**Hordeum vulgare A0A287S5U2 (UTP--glucose-1-phosphate uridylyltransferase)**

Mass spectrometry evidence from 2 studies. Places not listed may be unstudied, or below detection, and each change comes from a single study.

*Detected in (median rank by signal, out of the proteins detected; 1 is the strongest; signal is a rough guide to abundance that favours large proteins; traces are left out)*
- root | no. 21 of 1900 (1 study)
- shoot | no. 33 of 1800 (1 study)
- root tip | no. 100 of 3900 (1 study)

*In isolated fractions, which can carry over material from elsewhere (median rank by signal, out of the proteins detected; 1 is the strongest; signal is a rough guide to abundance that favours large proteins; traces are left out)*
- root tip, chromosome-depleted fraction | no. 71 of 4200 (1 study)
- root tip, chromosomes | no. 140 of 3400 (1 study)